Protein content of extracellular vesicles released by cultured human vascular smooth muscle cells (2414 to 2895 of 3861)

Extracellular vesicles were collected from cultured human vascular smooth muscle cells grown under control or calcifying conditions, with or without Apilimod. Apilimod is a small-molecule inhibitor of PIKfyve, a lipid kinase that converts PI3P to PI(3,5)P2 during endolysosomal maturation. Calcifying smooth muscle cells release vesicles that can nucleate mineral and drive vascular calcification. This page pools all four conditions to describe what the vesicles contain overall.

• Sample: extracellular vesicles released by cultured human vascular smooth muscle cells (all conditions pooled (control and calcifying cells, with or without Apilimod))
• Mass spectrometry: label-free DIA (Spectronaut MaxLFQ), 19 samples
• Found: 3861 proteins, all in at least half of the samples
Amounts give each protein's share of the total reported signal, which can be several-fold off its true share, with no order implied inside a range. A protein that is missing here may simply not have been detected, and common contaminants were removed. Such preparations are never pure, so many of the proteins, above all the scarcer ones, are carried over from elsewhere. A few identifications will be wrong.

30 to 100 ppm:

| gene | protein id | usual location |
| --- | --- | --- |
| FUCA2 | Q9BTY2 | secreted |
| TNFRSF10D | Q9UBN6 | membrane |
| TNFSF4 | P23510 | membrane |

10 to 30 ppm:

| symbol | accession | usual location |
| --- | --- | --- |
| ABCB6 | Q9NP58 | cell membrane and mitochondrion |
| ABCC4 | O15439 | basolateral cell membrane and apical cell membrane |
| ABCF3 | Q9NUQ8 |  |
| ABR | Q12979 | cell projection and dendritic spine |
| ACAP2 | Q15057 | cell membrane and endosome membrane |
| ACY1 | Q03154 | cytoplasm |
| ADAMTS2 | O95450 | secreted and extracellular space |
| ADGRF5 | Q8IZF2 | cell membrane |
| ADISSP | Q9GZN8 | secreted |
| AFAP1 | Q8N556 | cytoplasm and cytoskeleton |
| AFG3L2 | Q9Y4W6 | mitochondrion |
| AGPS | O00116 | peroxisome |
| ALDH1L2 | Q3SY69 | mitochondrion |
| ALDH3A2 | P51648 | microsome membrane and endoplasmic reticulum |
| ALG2 | Q9H553 | endoplasmic reticulum |
| AMDHD2 | Q9Y303 |  |
| ANGPTL4 | Q9BY76 | secreted and extracellular space |
| ANLN | Q9NQW6 | nucleus and cytoplasm |
| AP1S1 | P61966 | Golgi and cytoplasmic vesicle membrane |
| APAF1 | O14727 | cytoplasm |
| ARAF | P10398 |  |
| ARFGAP3 | Q9NP61 | cytoplasm and Golgi |
| ARFGEF1 | Q9Y6D6 | cytoplasm and perinuclear region |
| ARFIP1 | P53367 | Golgi |
| ARG1 | P05089 | cytoplasm and cytoplasmic granule |
| ARHGAP17 | Q68EM7 | membrane and cytoplasm |
| ARHGEF10 | O15013 |  |
| ARIH1 | A2VEA3 | cytoplasm and nucleus |
| ARMC8 | Q2KI54 | nucleus and cytoplasm |
| ARMCX3 | Q9UH62 | mitochondrion and cytoplasm |
| ASCC1 | Q8N9N2 | nucleus |
| ASCC2 | Q9H1I8 | nucleus |
| ATG7 | O95352 | cytoplasm and preautophagosomal structure |
| ATL2 | Q8NHH9 | endoplasmic reticulum |
| ATOX1 | O00244 |  |
| ATP8B1 | O43520 | cell membrane and apical cell membrane |
| ATRAID | Q6UW56 | nucleus and cell membrane |
| ATXN2L | Q8WWM7 | membrane and cytoplasm |
| B3GAT3 | O94766 | Golgi |
| B4GAT1 | O43505 | Golgi |
| BABAM1 | Q9NWV8 | cytoplasm and nucleus |
| BCAP29 | Q9UHQ4 | endoplasmic reticulum |
| BIN1 | O00499 | nucleus and cytoplasm |
| BOLA2 | Q9H3K6 | cytoplasm and nucleus |
| BPNT1 | O95861 |  |
| BTF3L4 | Q2KIY7 |  |
| C11orf68 | Q9H3H3 |  |
| C11orf96 | Q7Z7L8 | cytoplasm |
| CAB39 | Q29RI6 | cytoplasm |
| CADM4 | Q8NFZ8 | membrane |
| CALCOCO1 | Q9P1Z2 | cytoplasm and nucleus |
| CALCOCO2 | Q13137 | cytoplasm and perinuclear region |
| CAMK1D | Q8IU85 | cytoplasm and nucleus |
| CASP1 | P29466 | cytoplasm and cell membrane |
| CASP7 | P55210 | cytoplasm and cytosol |
| CAVIN2 | O95810 | cytoplasm and cytosol |
| CC2D1A | Q6P1N0 | cytoplasm and nucleus |
| CC2D1B | Q5T0F9 | nucleus |
| CCAR2 | Q8N163 | nucleus and cytoplasm |
| CCDC47 | Q96A33 | endoplasmic reticulum and rough endoplasmic reticulum membrane |
| CD248 | Q9HCU0 | membrane |
| CD274 | Q9NZQ7 | cell membrane and early endosome membrane |
| CD2AP | Q9Y5K6 | cytoplasm and cytoskeleton |
| CDC16 | Q13042 | cytoplasm and cytoskeleton |
| CDS2 | O95674 | endoplasmic reticulum |
| CEMIP2 | Q9UHN6 | cell membrane |
| CEP55 | Q53EZ4 | cytoplasm and cytoskeleton |
| CERT1 | Q9Y5P4 | cytoplasm and Golgi |
| CFAP20 | Q6B857 | nucleus and cytoplasm |
| CHMP3 | Q9Y3E7 | cytoplasm and cytosol |
| CHMP4A | Q9BY43 | cytoplasmic vesicle membrane and late endosome membrane |
| CHST14 | Q8NCH0 | Golgi |
| CLASP1 | Q7Z460 | cytoplasm and cytoskeleton |
| CLIP1 | P30622 | cytoplasm and cytoskeleton |
| CLMP | Q9H6B4 | cell junction and tight junction |
| CLPP | Q16740 | mitochondrion |
| CLPTM1L | Q96KA5 | endoplasmic reticulum |
| CLUH | O75153 | cytoplasm and cytoplasmic granule |
| CMAS | Q8NFW8 | nucleus |
| CMPK2 | Q5EBM0 | mitochondrion |
| CNN3 | Q15417 |  |
| COL18A1 | P39060 | secreted and extracellular space |
| COL3A1 | P02461 | secreted and extracellular space |
| COMMD1 | Q8N668 | nucleus and cytoplasm |
| COMMD10 | Q9Y6G5 | cytoplasm and nucleus |
| COMMD9 | Q9P000 | nucleus and cytoplasmic vesicle |
| CPN2 | P22792 | secreted |
| CPSF7 | Q8N684 | nucleus and cytoplasm |
| CSTF2 | P33240 | nucleus |
| CTBP1 | Q13363 | cytoplasm and nucleus |
| CTSF | Q9UBX1 | lysosome |
| CTSZ | Q9UBR2 | lysosome |
| CUL4A | Q13619 |  |
| CXADR | P78310 | cell membrane and basolateral cell membrane |
| CYB561A3 | Q8NBI2 | late endosome membrane and lysosome |
| CYBC1 | Q9BQA9 | endoplasmic reticulum |
| CYP51A1 | Q16850 | endoplasmic reticulum and microsome membrane |
| CYRIB | Q2KJI3 | membrane and mitochondrion |
| CZIB | Q9NWV4 |  |
| DAAM2 | Q86T65 |  |
| DCTD | P32321 |  |
| DCTN5 | Q9BTE1 | cytoplasm and cytoskeleton |
| DCTN6 | O00399 | cytoplasm and cytoskeleton |
| DDB2 | Q92466 | nucleus and chromosome |
| DDX23 | Q9BUQ8 | nucleus and chromosome |
| DHRS4 | Q9BTZ2 | peroxisome and nucleus |
| DHRSX | Q8N5I4 | lipid droplet and secreted |
| DIAPH2 | O60879 | cytoplasm and cytosol |
| DIP2C | Q9Y2E4 |  |
| DNAJB2 | P25686 | cytoplasm and nucleus |
| DNAJC1 | Q96KC8 | endoplasmic reticulum and nucleus |
| DNAJC3 | Q13217 | endoplasmic reticulum |
| DNAJC8 | O75937 | nucleus |
| DNASE1L1 | P49184 | endoplasmic reticulum |
| DOCK5 | Q9H7D0 | cytoplasm and cell membrane |
| DPAGT1 | Q9H3H5 | endoplasmic reticulum |
| DPP7 | Q9UHL4 | lysosome and cytoplasmic vesicle |
| DPP9 | Q86TI2 | cytoplasm and cytosol |
| DPYSL4 | O14531 | cytoplasm |
| DYNLT1 | P63171 | Golgi and cytoplasm |
| EBNA1BP2 | Q99848 | nucleus and nucleolus |
| ECI1 | P42126 | mitochondrion |
| EDNRA | P21450 | cell membrane |
| EFHD2 | Q96C19 | membrane raft |
| EI24 | O14681 | nucleus and cytoplasm |
| EIF2B2 | P49770 | cytoplasm and cytosol |
| EIF4G3 | O43432 |  |
| ELOVL1 | Q9BW60 | endoplasmic reticulum |
| EMG1 | Q92979 | nucleus and nucleolus |
| EML3 | Q32P44 | cytoplasm and cytoskeleton |
| EPDR1 | Q9UM22 | lysosome and secreted |
| EPS15L1 | Q9UBC2 | cell membrane and nucleus |
| ERAP2 | Q6P179 | endoplasmic reticulum |
| EVA1B | Q9NVM1 | membrane |
| EXOC6B | Q9Y2D4 |  |
| EXOSC4 | Q9NPD3 | cytoplasm and nucleus |
| EXOSC6 | Q5RKV6 | cytoplasm and nucleus |
| FADS1 | O60427 | endoplasmic reticulum and mitochondrion |
| FAF1 | Q9UNN5 | nucleus |
| FAH | P16930 |  |
| FAM162A | Q96A26 | mitochondrion |
| FAM168A | Q92567 |  |
| FAM234B | A2RU67 | membrane and Golgi |
| FARP1 | Q9Y4F1 | cell membrane and synapse |
| FBLIM1 | Q8WUP2 | cell junction and focal adhesion |
| FBXO22 | Q8NEZ5 | cytoplasm and nucleus |
| FGFR1 | P11362 | cell membrane and nucleus |
| FHIP2A | Q5W0V3 |  |
| FHL3 | Q13643 | nucleus and cytoplasm |
| FHOD1 | Q9Y613 | cytoplasm and cytoskeleton |
| FKBP15 | Q5T1M5 | cytoplasm and cell projection |
| FMNL3 | Q8IVF7 | cytoplasm and cell membrane |
| FRYL | O94915 |  |
| FSTL1 | Q12841 | secreted |
| FZD1 | Q9UP38 | cell membrane |
| FZD7 | O75084 | cell membrane and endosome membrane |
| GALM | Q96C23 | cytoplasm |
| GALNT7 | Q86SF2 | Golgi |
| GAMT | Q14353 |  |
| GBF1 | Q92538 | Golgi and endoplasmic reticulum |
| GGT7 | Q9UJ14 | membrane |
| GLMP | Q8WWB7 | lysosome |
| GLRX5 | Q86SX6 | mitochondrion |
| GLTP | Q9NZD2 | cytoplasm |
| GNPDA2 | Q8TDQ7 | cytoplasm |
| GOPC | Q9HD26 | cytoplasm and Golgi |
| GPAA1 | O43292 | endoplasmic reticulum |
| GPX1 | P07203 | cytoplasm and mitochondrion |
| GTPBP2 | Q9BX10 |  |
| GTPBP4 | Q9BZE4 | nucleus and nucleolus |
| HAPLN3 | Q96S86 | secreted and extracellular space |
| HCCS | P53701 | mitochondrion and membrane |
| HDAC2 | Q92769 | nucleus and cytoplasm |
| HDGFL2 | Q7Z4V5 | nucleus and cytoplasm |
| HERC4 | Q5GLZ8 | cytoplasm and cytosol |
| HINT3 | Q9NQE9 | cytoplasm and nucleus |
| HNRNPH2 | P55795 | nucleus and nucleoplasm |
| HRG | P04196 | secreted |
| HSD17B11 | Q8NBQ5 | endoplasmic reticulum and lipid droplet |
| HSPA14 | Q0VDF9 | cytoplasm and cytosol |
| HSPBP1 | Q9NZL4 |  |
| HTATSF1 | O43719 | nucleus and chromosome |
| IARS2 | Q9NSE4 | mitochondrion |
| IDH3B | O43837 | mitochondrion |
| IDH3G | P51553 | mitochondrion |
| IGFBP4 | P22692 | secreted |
| INSR | P06213 | cell membrane and late endosome |
| IPO4 | Q8TEX9 | cytoplasm and nucleus |
| ISOC1 | A6QLY4 |  |
| ITCH | Q96J02 | cell membrane and cytoplasm |
| ITFG1 | Q8TB96 | secreted and membrane |
| ITPA | Q9BY32 | cytoplasm |
| KIAA2013 | Q8IYS2 | membrane |
| KIDINS220 | Q9ULH0 | membrane and late endosome |
| KIF23 | Q02241 | nucleus and cytoplasm |
| L1CAM | P32004 | cell membrane and cell projection |
| L3HYPDH | Q96EM0 |  |
| LACTB2 | Q53H82 | mitochondrion |
| LAMA1 | P25391 | secreted and extracellular space |
| LDLRAP1 | Q5SW96 | cytoplasm |
| LEMD2 | Q8NC56 | nucleus and cytoplasm |
| LETM1 | O95202 | mitochondrion |
| LIPA | P38571 | lysosome |
| LMBRD2 | Q68DH5 | cell membrane |
| LMO7 | Q8WWI1 |  |
| LPCAT1 | Q8NF37 | endoplasmic reticulum and Golgi |
| LPIN1 | Q14693 | cytoplasm and cytosol |
| LRBA | P50851 | cell membrane and endoplasmic reticulum |
| LRP12 | Q9Y561 | membrane and coated pit |
| LRRFIP1 | Q32MZ4 | nucleus and cytoplasm |
| LRSAM1 | Q6UWE0 | cytoplasm |
| LSG1 | Q9H089 | cytoplasm and endoplasmic reticulum |
| LSM7 | Q9UK45 | nucleus |
| LSM8 | O95777 | nucleus |
| LYN | P07948 | cell membrane and nucleus |
| MAP1S | Q66K74 | nucleus and cytoplasm |
| MAP4K5 | Q9Y4K4 | cytoplasm |
| MAPK14 | Q16539 | cytoplasm and nucleus |
| MARK2 | Q7KZI7 | cell membrane and cytoplasm |
| MCMBP | Q9BTE3 | nucleus |
| MCOLN1 | Q9GZU1 | late endosome membrane and lysosome |
| MEAK7 | Q6P9B6 | membrane and cytoplasm |
| METAP2 | P50579 | cytoplasm |
| MFSD12 | Q6NUT3 | melanosome membrane and lysosome |
| MICA | Q29983 | cell membrane and cytoplasm |
| MICALL1 | Q8N3F8 | recycling endosome membrane and late endosome membrane |
| MICB | Q29980 | cell membrane |
| MOB4 | Q9Y3A3 | cytoplasm and perinuclear region |
| MOSPD2 | Q8NHP6 | endoplasmic reticulum |
| MOV10 | Q9HCE1 | cytoplasm and p-body |
| MPP1 | Q00013 | cell membrane and cell projection |
| MPRIP | Q6WCQ1 | cytoplasm and cytoskeleton |
| MRE11 | P49959 | nucleus and chromosome |
| MROH1 | Q8NDA8 | lysosome |
| MRPS27 | Q92552 | cytoplasm and mitochondrion |
| MSH2 | P43246 | nucleus and chromosome |
| MTMR9 | Q96QG7 | cytoplasm and cell projection |
| MYBBP1A | Q9BQG0 | cytoplasm and nucleus |
| MYG1 | Q9HB07 | nucleus and nucleoplasm |
| MYO5A | Q9Y4I1 |  |
| MYORG | Q6NSJ0 | nucleus and endoplasmic reticulum |
| NAA10 | P41227 | cytoplasm and nucleus |
| NADK2 | Q4G0N4 | mitochondrion |
| NAT14 | Q8WUY8 | membrane |
| NAXE | Q8NCW5 | mitochondrion and secreted |
| NCBP2 | P52298 | nucleus and cytoplasm |
| NCDN | Q2KJ97 | cytoplasm and cytosol |
| NCKIPSD | Q9NZQ3 | nucleus |
| NCR3LG1 | Q68D85 | cell membrane |
| NDUFA11 | Q86Y39 | mitochondrion |
| NDUFA13 | Q9P0J0 | mitochondrion and nucleus |
| NDUFAF2 | Q8N183 | mitochondrion |
| NDUFB5 | O43674 | mitochondrion |
| NDUFB9 | Q9Y6M9 | mitochondrion |
| NDUFC2 | O95298 | mitochondrion |
| NDUFV2 | P04394 | mitochondrion |
| NECAP2 | Q9NVZ3 | cytoplasmic vesicle and clathrin-coated vesicle membrane |
| NENF | Q9UMX5 | secreted and extracellular space |
| NF1 | P21359 | nucleus and nucleolus |
| NIPSNAP1 | Q9BPW8 | mitochondrion |
| NMI | Q13287 | cytoplasm and nucleus |
| NOL3 | O60936 | nucleus and nucleolus |
| NOP2 | P46087 | nucleus and nucleolus |
| NRSN2 | Q9GZP1 | membrane |
| NT5DC1 | Q5TFE4 |  |
| NUBP1 | P53384 | cytoplasm and nucleus |
| NUDT1 | P36639 | cytoplasm and cytosol |
| NUDT2 | P50583 |  |
| NUDT21 | O43809 | nucleus and cytoplasm |
| NUDT4B/NUDT4 | A0A024RBG1 | cytoplasm |
| NUMA1 | Q14980 | nucleus and nucleoplasm |
| NUP54 | Q7Z3B4 | nucleus and nuclear pore complex |
| NUP62 | P37198 | nucleus and nuclear pore complex |
| NUP85 | Q9BW27 | nucleus and nuclear pore complex |
| OVCA2 | Q8WZ82 |  |
| P3H2 | Q8IVL5 | endoplasmic reticulum and sarcoplasmic reticulum |
| PAG1 | Q9NWQ8 | cell membrane |
| PALS2 | Q9NZW5 | membrane |
| PAM | P19021 | cytoplasmic vesicle and secretory vesicle membrane |
| PARP1 | P09874 | chromosome and nucleus |
| PARP14 | Q460N5 | nucleus and cytoplasm |
| PBK | Q96KB5 |  |
| PCYT1A | P49585 | cytoplasm and cytosol |
| PDAP1 | Q13442 |  |
| PDE12 | Q6L8Q7 | mitochondrion |
| PDXDC1 | Q6P996 |  |
| PDXP | Q96GD0 | cytoplasm and cytosol |
| PELO | Q58DV0 | cytoplasm |
| PGLYRP2 | Q96PD5 | secreted and membrane |
| PHLDA3 | Q9Y5J5 | cytoplasm and membrane |
| PIK3C2A | O00443 | cell membrane and cytoplasmic vesicle |
| PIK3R4 | Q99570 | late endosome and cytoplasmic vesicle |
| PIP4K2C | Q0P5F7 | endoplasmic reticulum and cytoplasm |
| PITRM1 | Q5JRX3 | mitochondrion |
| PKN2 | Q16513 | cytoplasm and nucleus |
| PLAU | P00749 | secreted |
| PLCB3 | Q01970 | cytoplasm and membrane |
| PLIN2 | Q99541 | membrane and lipid droplet |
| PNPO | Q9NVS9 |  |
| POFUT2 | Q9Y2G5 | endoplasmic reticulum and Golgi |
| POLR2B | P30876 | nucleus |
| POLR2C | P19387 | nucleus |
| POP1 | Q99575 | nucleus and nucleolus |
| PPFIBP1 | Q86W92 | cytoplasm and cell cortex |
| PPID | Q08752 | cytoplasm and nucleus |
| PPIF | P30405 | mitochondrion |
| PPIH | O43447 | nucleus and cytoplasm |
| PPIL1 | Q5E992 | nucleus |
| PPM1A | O62829 | nucleus and cytoplasm |
| PPP2R2D | Q66LE6 | cytoplasm |
| PPP2R5E | A4FV68 | cytoplasm |
| PPP4R1 | Q8TF05 |  |
| PPP6R1 | Q9UPN7 | cytoplasm |
| PPT1 | P50897 | lysosome and secreted |
| PRKCD | Q05655 | cytoplasm and perinuclear region |
| PRKCI | P41743 | cytoplasm and membrane |
| PRPF3 | O43395 | nucleus |
| PRPF31 | Q8WWY3 | nucleus and cajal body |
| PSIP1 | O75475 | nucleus |
| PSME4 | Q14997 | cytoplasm and cytosol |
| PTP4A1 | Q93096 | cell membrane and early endosome |
| PTPN12 | Q05209 | cytoplasm and cell junction |
| RAB24 | Q969Q5 | cytoplasm and cytosol |
| RAB31 | Q13636 | Golgi and early endosome |
| RAB3GAP1 | Q15042 | cytoplasm and endoplasmic reticulum |
| RAB4A | P20338 | membrane and cytoplasm |
| RAB6B | A6QR46 | Golgi and endoplasmic reticulum |
| RABEP1 | Q15276 | cytoplasm and early endosome |
| RABGGTB | P53611 |  |
| RABL6 | Q3YEC7 | cytoplasm and nucleus |
| RACGAP1 | Q9H0H5 | nucleus and cytoplasm |
| RANBP2 | P49792 | nucleus and nuclear pore complex |
| RBBP9 | O75884 |  |
| RBM14 | Q96PK6 | nucleus and nucleolus |
| RBM8A | Q3ZCE8 | nucleus and cytoplasm |
| RECK | O95980 | cell membrane |
| RELT | Q969Z4 | cell membrane and cytoplasm |
| REPS1 | Q96D71 | membrane and clathrin-coated pit |
| RETREG3 | Q86VR2 | endoplasmic reticulum |
| RETSAT | Q6NUM9 | endoplasmic reticulum |
| RFC3 | P40938 | nucleus |
| RHBDF2 | Q6PJF5 | endoplasmic reticulum and cell membrane |
| RMDN1 | Q96DB5 | cytoplasm and cytoskeleton |
| RMDN3 | Q96TC7 | mitochondrion and cytoplasm |
| RND3 | P61587 | Golgi |
| RNF126 | Q9BV68 | cytoplasm and nucleus |
| RNPS1 | A6QR16 | nucleus and cytoplasm |
| RPRD1B | Q9NQG5 | nucleus |
| SAMM50 | Q9Y512 | mitochondrion and cytoplasm |
| SAP18 | O00422 | nucleus and cytoplasm |
| SART3 | Q15020 | nucleus and nucleoplasm |
| SCARF2 | Q96GP6 | membrane |
| SCPEP1 | Q9HB40 | secreted |
| SEC16A | O15027 | endoplasmic reticulum and Golgi |
| SEL1L | Q9UBV2 | endoplasmic reticulum |
| SEPTIN5 | Q0VC68 | cytoplasm and cytoskeleton |
| SETD3 | Q86TU7 | cytoplasm and nucleus |
| SF3A1 | A2VDN6 | nucleus |
| SF3A2 | A5PJN8 | nucleus |
| SH2D4A | Q9H788 | cytoplasm |
| SH3BP4 | Q9P0V3 | membrane and clathrin-coated pit |
| SHC1 | P29353 | cytoplasm and cell junction |
| SKIC2 | Q15477 | nucleus and cytoplasm |
| SLC11A2 | P49281 | early endosome membrane and apical cell membrane |
| SLC19A1 | P41440 | cell membrane and apical cell membrane |
| SLC26A2 | P50443 | cell membrane and apical cell membrane |
| SLC2A13 | Q96QE2 | cell membrane |
| SLC2A6 | Q9UGQ3 | lysosome |
| SLC33A1 | O00400 | endoplasmic reticulum |
| SLC35A1 | P78382 | Golgi |
| SLC39A6 | Q13433 | cell membrane and cell projection |
| SLC43A1 | O75387 | cell membrane and apical cell membrane |
| SLC43A2 | Q8N370 | cell membrane and basolateral cell membrane |
| SLC46A1 | Q96NT5 | cell membrane and apical cell membrane |
| SLC7A11 | Q9UPY5 | cell membrane and cell projection |
| SLFN5 | Q08AF3 |  |
| SLIRP | Q9GZT3 | mitochondrion and nucleus |
| SMARCA5 | O60264 | nucleus and chromosome |
| SMU1 | Q2TAY7 | cytoplasm and nucleus |
| SNF8 | Q96H20 | cytoplasm and endosome membrane |
| SNRPB2 | P08579 | nucleus |
| SNX4 | O95219 | early endosome membrane |
| SOAT1 | P35610 | endoplasmic reticulum |
| SORT1 | Q99523 | Golgi and endosome membrane |
| SPG21 | Q8MJJ1 | cytoplasm |
| SPRY2 | O43597 | cytoplasm and cytoskeleton |
| SPRYD4 | Q8WW59 |  |
| SPRYD7 | Q2T9X3 |  |
| SPTLC2 | O15270 | endoplasmic reticulum |
| SRP9 | P49458 | cytoplasm |
| SRRM1 | Q8IYB3 | nucleus |
| SRSF10 | O75494 | nucleus and cytoplasm |
| STAM2 | O75886 | cytoplasm and early endosome membrane |
| STAMBP | O95630 | nucleus and membrane |
| STAT2 | P52630 | cytoplasm and nucleus |
| STRN | O43815 | cytoplasm and membrane |
| STRN3 | A5D7H2 | cytoplasm and membrane |
| STX6 | O43752 | Golgi and recycling endosome membrane |
| STX8 | Q9UNK0 | membrane |
| SUPT5H | O00267 | nucleus |
| SYTL4 | Q96C24 | membrane and cell membrane |
| TACO1 | Q9BSH4 | mitochondrion |
| TAOK1 | Q7L7X3 | cytoplasm |
| TAP1 | Q03518 | endoplasmic reticulum |
| TBC1D10B | Q4KMP7 | cytoplasm and cell membrane |
| TBC1D2B | Q9UPU7 | early endosome |
| TCEA1 | P23193 | nucleus |
| TEX264 | Q9Y6I9 | endoplasmic reticulum and cytoplasmic vesicle |
| TGFBR1 | P36897 | cell membrane and cell junction |
| THOC3 | Q29RH4 | nucleus |
| TIMM10 | P62072 | mitochondrion |
| TIMM13 | Q9Y5L4 | mitochondrion |
| TIMM50 | Q3ZCQ8 | mitochondrion and nucleus |
| TK2 | O00142 | mitochondrion |
| TMED2 | Q15363 | cytoplasmic vesicle membrane and cytoplasmic vesicle |
| TMEM104 | Q8NE00 | membrane |
| TMEM126A | Q9H061 | mitochondrion |
| TMEM205 | Q6UW68 | membrane |
| TMEM214 | Q6NUQ4 | endoplasmic reticulum |
| TMEM222 | Q9H0R3 | membrane and cell projection |
| TMEM245 | Q9H330 | membrane |
| TMEM51 | Q9NW97 | membrane |
| TMEM63A | O94886 | lysosome and early endosome membrane |
| TMEM87A | Q8NBN3 | cell membrane and Golgi |
| TMEM9B | Q9NQ34 | lysosome and early endosome membrane |
| TMOD3 | Q9NYL9 | cytoplasm and cytoskeleton |
| TNFAIP2 | Q03169 |  |
| TNFRSF10A | O00220 | cell membrane and membrane raft |
| TOM1L2 | Q6ZVM7 |  |
| TOR1AIP1 | Q5JTV8 | nucleus |
| TP53RK | Q96S44 | cytoplasm and nucleus |
| TRAF2 | Q12933 | cytoplasm |
| TRAPPC6B | Q32L78 | Golgi and endoplasmic reticulum |
| TRIM22 | Q8IYM9 | cytoplasm and nucleus |
| TRIM26 | Q12899 | cytoplasm and nucleus |
| TRIP10 | Q15642 | cytoplasm and cytoskeleton |
| TRMT10C | Q7L0Y3 | mitochondrion |
| TSC22D4 | Q9Y3Q8 | nucleus and cytoplasm |
| TSN | Q08DM8 | cytoplasm and nucleus |
| TTC1 | Q3ZBR5 |  |
| TTC7A | Q9ULT0 | cytoplasm and cell membrane |
| TUBGCP3 | Q96CW5 | cytoplasm and cytoskeleton |
| TYMS | P04818 | nucleus and cytoplasm |
| UBA5 | A7MAZ3 | cytoplasm and nucleus |
| UBE2C | O00762 |  |
| UBE2D2 | P62837 |  |
| UBE2L6 | O14933 |  |
| UCHL3 | P15374 | cytoplasm |
| UCK2 | Q9BZX2 |  |
| UMAD1 | C9J7I0 |  |
| UQCR10 | Q9UDW1 | mitochondrion |
| UQCRQ | O14949 | mitochondrion |
| USP15 | Q9Y4E8 | cytoplasm and nucleus |
| USP24 | Q9UPU5 |  |
| USP47 | Q96K76 | cytoplasm |
| USP7 | Q93009 | nucleus and cytoplasm |
| USP8 | P40818 | cytoplasm and nucleus |
| UXS1 | Q8NBZ7 | Golgi |
| VANGL1 | Q8TAA9 | cell membrane |
| VPS26B | Q4G0F5 | cytoplasm and membrane |
| VPS26C | O14972 | endosome |
| VPS33A | Q96AX1 | cytoplasmic vesicle and late endosome membrane |
| VPS35L | Q7Z3J2 | membrane and endosome |
| VPS37C | A5D8V6 | late endosome membrane |
| VPS53 | Q5VIR6 | Golgi and endosome membrane |
| VTI1A | Q96AJ9 | cytoplasmic vesicle and Golgi |
| WASL | O00401 | cytoplasm and cytoskeleton |
| WDR18 | Q9BV38 | nucleus and nucleolus |
| WDR26 | Q9H7D7 | cytoplasm and nucleus |
| WDR43 | Q15061 | nucleus and nucleolus |
| WDR48 | Q32PG3 | nucleus and cytoplasm |
| WIPI2 | Q9Y4P8 | preautophagosomal structure membrane |
| WNT5B | Q9H1J7 | secreted and extracellular space |
| XPO5 | Q9HAV4 | nucleus and cytoplasm |
| YTHDF1 | Q9BYJ9 | cytoplasm and p-body |
| ZDHHC9 | Q58DA8 | endoplasmic reticulum and Golgi |
| ZFYVE21 | Q9BQ24 | cell junction and focal adhesion |
| ZNF207 | O43670 | nucleus and chromosome |
| ZZEF1 | O43149 |  |